== Oryza sativa GDH3 Glutamate dehydrogenase 3, mitochondrial ==

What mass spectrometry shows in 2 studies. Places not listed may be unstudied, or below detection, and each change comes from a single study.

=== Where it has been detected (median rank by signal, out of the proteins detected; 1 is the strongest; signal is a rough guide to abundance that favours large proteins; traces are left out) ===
- seed — no. 1200 of 6000 (1 study)
- leaf — no. 1200 of 5400 (2 studies, 840 to 1500)
- leaf (Oryza sativa with Magnaporthe oryzae) — no. 1400 of 2300 (1 study)